# rplW (50S ribosomal protein L23) in Bacteroides thetaiotaomicron [Q8A478]

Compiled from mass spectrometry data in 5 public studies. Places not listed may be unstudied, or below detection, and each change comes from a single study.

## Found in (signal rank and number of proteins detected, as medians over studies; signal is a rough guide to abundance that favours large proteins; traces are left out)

cultured cells (Bacteroides thetaiotaomicron with Agathobacter rectalis) | no. 33 of 2000 (1 study)
cultured cells | no. 66 of 1900 (4 studies, 36 to 550)

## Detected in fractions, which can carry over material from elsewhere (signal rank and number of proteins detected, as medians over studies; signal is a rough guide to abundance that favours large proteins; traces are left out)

cultured cells, membranes | no. 430 of 3200 (1 study)

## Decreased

egg-white protein vs glucose as sole carbon source — Bacteroides thetaiotaomicron VPI-5482 cultures in minimal medium — 1.6× (n=3)
egg-white protein vs yeast protein as sole carbon source — Bacteroides thetaiotaomicron VPI-5482 cultures in minimal medium — 1.7× (n=4)
rokA deletion in ppGpp0 background vs ppGpp0 alone — whole cells of Bacteroides thetaiotaomicron VPI-5482 — 1.8× (n=6)